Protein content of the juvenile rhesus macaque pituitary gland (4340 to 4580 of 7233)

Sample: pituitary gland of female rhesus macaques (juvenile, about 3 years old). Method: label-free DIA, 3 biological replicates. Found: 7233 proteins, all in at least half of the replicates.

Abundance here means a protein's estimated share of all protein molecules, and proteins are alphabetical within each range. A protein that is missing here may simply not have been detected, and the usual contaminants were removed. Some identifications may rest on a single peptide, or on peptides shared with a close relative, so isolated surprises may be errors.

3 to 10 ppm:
gene_or_accession	protein
A0A0H4LDQ5	Immunglobulin light chain variable region
A0A1D5Q0A4	
A0A1D5Q1Z4	
A0A1D5Q3Z4	
A0A1D5Q4C8	
A0A1D5Q5I4	
A0A1D5Q5V8	
A0A1D5Q693	
A0A1D5Q6Q8	
A0A1D5Q8D6	
A0A1D5Q8L9	
A0A1D5QA16	
A0A1D5QCE9	
A0A1D5QCX3	
A0A1D5QE17	
A0A1D5QEL7	
A0A1D5QG13	
A0A1D5QHU1	
A0A1D5QIF1	
A0A1D5QIQ3	
A0A1D5QJ12	
A0A1D5QJZ0	
A0A1D5QQ67	
A0A1D5QZ11	
A0A1D5QZ30	
A0A1D5R054	
A0A1D5R056	
A0A1D5R3L5	
A0A1D5R4B0	
A0A1D5R6Y9	
A0A1D5RL41	
AAK1	AP2 associated kinase 1
ABCB8	Mitochondrial potassium channel ATP-binding subunit
ACBD7	Acyl-CoA-binding domain-containing protein 7
ACOT11	Acyl-CoA thioesterase 11
ACSS3	Acyl-CoA synthetase short-chain family member 3, mitochondrial
ADA2	Adenosine deaminase 2
ADD2	Adducin 2
ALG14	UDP-N-acetylglucosamine transferase subunit ALG14
APPL2	DCC-interacting protein 13-beta
APTX	Aprataxin
ARFRP1	ADP-ribosylation factor-related protein 1
ARHGEF7	Rho guanine nucleotide exchange factor 7
ARL14EP	ADP ribosylation factor like GTPase 14 effector protein
ARMC8	Armadillo repeat-containing protein 8
ASAP2	ArfGAP with SH3 domain, ankyrin repeat and PH domain 2
ASPM	Abnormal spindle-like microcephaly-associated protein homolog
ATG7	Ubiquitin-like modifier-activating enzyme ATG7
B3GNT7	Hexosyltransferase
B4GALT4	Beta-1,4-galactosyltransferase
BBS1	BBSome complex member BBS1
BCAS3	BCAS3 microtubule associated cell migration factor
BLOC1S3	Biogenesis of lysosome-related organelles complex 1 subunit 3
BMI1	Polycomb complex protein BMI-1
BORCS5	BLOC-1-related complex subunit 5
BORCS6	Uncharacterized protein
BRD3	Bromodomain containing 3
BRMS1L	BRMS1 like transcriptional repressor
BTBD7	BTB/POZ domain-containing protein 7
C6	Complement component C6
C7orf28B	Vacuolar fusion protein CCZ1 homolog-like
C8orf42	Testis development-related protein
CA8	Carbonic anhydrase
CADM4	Cell adhesion molecule 4
CAPN7	Calpain-7
CC2D1A	Coiled-coil and C2 domain-containing protein 1A
CCDC47	PAT complex subunit CCDC47
CD34	CD34 molecule
CDK4	Cyclin-dependent kinase 4
CFC1	Cryptic, EGF-CFC family member 1
CHCHD6	Coiled-coil-helix-coiled-coil-helix domain containing 6
CIC	Protein capicua homolog
CLEC16A	C-type lectin domain containing 16A
CNO	Protein cappuccino homolog
COBLL1	Cordon-bleu WH2 repeat protein like 1
COG1	Conserved oligomeric Golgi complex subunit 1
COG4	Conserved oligomeric Golgi complex subunit 4
CPNE6	Copine-6
CPT1B	Carnitine O-palmitoyltransferase 1, muscle isoform
CUX1	Homeobox protein cut-like
DCAF5	DDB1 and CUL4 associated factor 5
DCK	Deoxycytidine kinase
DNAJC13	DnaJ heat shock protein family (Hsp40) member C13
DNAJC16	DnaJ homolog subfamily C member 16
DPY19L3	Dpy-19 like C-mannosyltransferase 3
DYNC2H1	Cytoplasmic dynein 2 heavy chain 1
DYSF	Dysferlin
EARS2	Nondiscriminating glutamyl-tRNA synthetase EARS2, mitochondrial
EDIL3	EGF-like repeat and discoidin I-like domain-containing protein 3
EGK_00174	DnaJ homolog subfamily C member 11
EGK_00269	pancreatic elastase II
EGK_00715	5-cytosine rRNA methyltransferase NSUN4
EGK_00754	Epidermal growth factor receptor substrate 15
EGK_01643	Bifunctional glutamate/proline--tRNA ligase
EGK_02838	Ig-like domain-containing protein
EGK_03515	Tyrosine--tRNA ligase
EGK_04022	Selenocysteine-specific elongation factor
EGK_04344	Acetoacetyl-CoA synthetase
EGK_04557	Endoplasmic reticulum junction formation protein lunapark
EGK_10300	Plasmalemma vesicle protein 1
EGK_11483	Serine/threonine-protein phosphatase 4 regulatory subunit 2
EGK_12346	Intraflagellar transport protein 140 homolog
EGK_13859	Protein FAM126A
EGK_14810	Ankyrin repeat and SAM domain-containing protein 1A
EGK_17499	RNA polymerase-associated protein LEO1
EGK_17843	RCC1 domain-containing protein 1
EGK_18257	Cell cycle control protein
EGK_18439	Galactocerebrosidase
ENOSF1	Mitochondrial enolase superfamily member 1
EXOSC8	Exosome complex component RRP43
F6S387	
F6T3S2	Protocadherin gamma subfamily B, 5
F6U188	
F6W9R6	
F6WLR7	
F6WRA7	
F6ZVW9	
F7A6C9	
F7FF32	
F7GBC7	
F7GTV9	
F7HMJ1	
F7HP86	Zinc finger and BTB domain-containing protein 20
FASTKD2	FAST kinase domains 2
FBXO3	F-box only protein 3
FERMT3	FERM domain containing kindlin 3
FNBP1	Formin binding protein 1
G7N0V3	
GATB	Glutamyl-tRNA(Gln) amidotransferase subunit B, mitochondrial
GIGYF2	GRB10 interacting GYF protein 2
GNMT	Glycine N-methyltransferase
GOLIM4	Golgi integral membrane protein 4
GRAMD1A	GRAM domain containing 1A
GTF3C3	General transcription factor 3C polypeptide 3 isoform 1
HEATR5B	HEAT repeat-containing protein 5B
HGSNAT	Heparan-alpha-glucosaminide N-acetyltransferase
HIGD2A	HIG1 domain family member 2A
HIRA	Protein HIRA
HK2	Hexokinase-2
HSF1	Heat shock transcription factor 1
HSPA14	Heat shock 70 kDa protein 14
HSPB8	Heat shock protein beta-8
INPP4A	Inositol polyphosphate-4-phosphatase type I A
INTS2	Integrator complex subunit 2
INTS8	Integrator complex subunit 8
IPO9	Importin 9
ITGB4	Integrin beta
KATNAL1	Multifunctional fusion protein
KBTBD7	Kelch repeat and BTB domain-containing protein 7
LIG4	DNA ligase
LOXL1	protein-lysine 6-oxidase
LRRC40	Leucine-rich repeat-containing protein 40
MAD1L1	Mitotic spindle assembly checkpoint protein MAD1
MCMBP	Mini-chromosome maintenance complex-binding protein
MFSD6	Major facilitator superfamily domain-containing protein 6
MGAT5	alpha-1,6-mannosyl-glycoprotein 6-beta-N-acetylglucosaminyltransferase
MRPL49	Large ribosomal subunit protein mL49
MRPS26	Small ribosomal subunit protein mS26
MRPS35	28S ribosomal protein S35, mitochondrial isoform 1
MSH2	DNA mismatch repair protein
MTA2	Metastasis associated 1 family member 2
MYO18A	Unconventional myosin-XVIIIa
NAGLU	Alpha-N-acetylglucosaminidase
NCK2	Cytoplasmic protein
NDUFC1	NADH dehydrogenase [ubiquinone] 1 subunit C1, mitochondrial
NECAP2	NECAP endocytosis associated 2
NECTIN2	Nectin cell adhesion molecule 2
NOL3	Nucleolar protein 3
NRBP1	Nuclear receptor-binding protein
OAS3	2'-5'-oligoadenylate synthase 3
ORMDL1	ORM1-like protein
OTUD6B	ubiquitinyl hydrolase 1
P3H3	procollagen-proline 3-dioxygenase
PACSIN1	Protein kinase C and casein kinase substrate in neurons protein 1
PDZD11	PDZ domain-containing protein 11
PDZD8	PDZ domain-containing protein 8
PIGM	GPI alpha-1,4-mannosyltransferase I, catalytic subunit
PIN1	Peptidyl-prolyl cis-trans isomerase
PIP4K2A	Phosphatidylinositol 5-phosphate 4-kinase type-2 alpha
PLPP3	Phospholipid phosphatase 3
PPP1R37	Protein phosphatase 1 regulatory subunit 37
PPP1R3E	Protein phosphatase 1 regulatory subunit 3E
PRMT7	Protein arginine N-methyltransferase
PROS1	Vitamin K-dependent protein S
PTDSS1	Phosphatidylserine synthase
PTEN	Phosphatidylinositol 3,4,5-trisphosphate 3-phosphatase and dual-specificity protein phosphatase PTEN
Q6IUG3	glyceraldehyde-3-phosphate dehydrogenase (phosphorylating)
RAB37	small monomeric GTPase
RAB43	Pre-mRNA-splicing factor ISY1 homolog
RABL2B	RAB, member of RAS onco family like 2B
RBBP7	Histone-binding protein RBBP7 isoform 2
RBM26	RNA-binding protein 26
RETREG2	Reticulophagy regulator family member 2
RNF181	E3 ubiquitin-protein ligase RNF181
ROGDI	Protein rogdi homolog
RPIA	ribose-5-phosphate isomerase
RRP9	U3 small nucleolar RNA-interacting protein 2
SAP30BP	SAP30 binding protein
SCRN3	Secernin 3
SENP3	SUMO specific peptidase 3
SGSM2	Small G protein signaling modulator 2
SLAIN2	SLAIN motif family member 2
SMAD4	Mothers against decapentaplegic homolog
SMAP1	Succinate dehydrogenase complex assembly factor 4
SORD	Sorbitol dehydrogenase
SPG11	SPG11 vesicle trafficking associated, spatacsin
SPG21	Maspardin
SPTBN2	Spectrin beta chain
SPTLC2	serine C-palmitoyltransferase
SRCAP	Snf2 related CREBBP activator protein
SRPK2	SRSF protein kinase 2
STK26	Serine/threonine-protein kinase 26
STRN4	Striatin-4
TAOK1	non-specific serine/threonine protein kinase
TARS2	Threonine--tRNA ligase, mitochondrial
TBC1D9B	TBC1 domain family member 9B
TCTN1	Tectonic family member 1
TEP1	Telomerase protein component 1
TEX10	Testis-expressed protein 10
TFCP2	Transcription factor CP2
TIMM22	Mitochondrial import inner membrane translocase subunit TIM22
TMEM59L	Transmembrane protein 59 like
TMEM9B	TMEM9 domain family member B
TMLHE	Trimethyllysine dioxygenase, mitochondrial
TOR1AIP2	Torsin A interacting protein 2
TRMT5	tRNA (guanine(37)-N(1))-methyltransferase
TSPYL5	Testis-specific Y-encoded-like protein 5
TTC19	Tetratricopeptide repeat protein 19, mitochondrial
TUBB4A	Tubulin beta chain
ULK1	non-specific serine/threonine protein kinase
URI1	Protein NNX3
VTI1A	Vesicle transport through interaction with t-SNAREs homolog 1A
WDR11	WD repeat-containing protein 11
WDR35	WD repeat-containing protein 35
WIPF2	WAS/WASL-interacting protein family member 2
XAB2	Pre-mRNA-splicing factor SYF1
YTHDF1	YTH domain-containing family protein
YTHDF2	YTH domain-containing family protein
ZC3H15	Zinc finger CCCH domain-containing protein 15
ZDHHC13	Palmitoyltransferase
ZDHHC20	Palmitoyltransferase